Plasmodium falciparum PF3D7_1449700 – Exosome complex exonuclease RRP6 [Q8IKX8]

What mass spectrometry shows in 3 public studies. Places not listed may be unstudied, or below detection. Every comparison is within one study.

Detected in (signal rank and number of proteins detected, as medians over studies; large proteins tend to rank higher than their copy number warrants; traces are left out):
* cultured cells [#2000 of 3800 (2 studies, 1700 to 2200)]
* asexual blood stage (Plasmodium falciparum with Homo sapiens) [#3100 of 5900 (1 study)]
* gametocytes [#2900 of 4300 (1 study)]